PFE1445c, T-cell immunomodulatory protein homolog in Plasmodium falciparum

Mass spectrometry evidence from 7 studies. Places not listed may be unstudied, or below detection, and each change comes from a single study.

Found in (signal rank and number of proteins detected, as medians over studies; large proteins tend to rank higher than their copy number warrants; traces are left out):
gametocytes; no. 440 of 3300 (2 studies, 310 to 580)
cultured cells; no. 590 of 3800 (2 studies, 330 to 850)
asexual blood stage (Plasmodium falciparum with Homo sapiens); no. 940 of 5900 (1 study)
stage V gametocytes; no. 620 of 2300 (1 study)
ookinetes; no. 570 of 1400 (1 study)

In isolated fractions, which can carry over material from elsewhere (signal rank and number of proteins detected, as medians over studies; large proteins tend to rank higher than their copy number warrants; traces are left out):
gametocytes, 45-60% sucrose fraction; no. 510 of 1700 (1 study)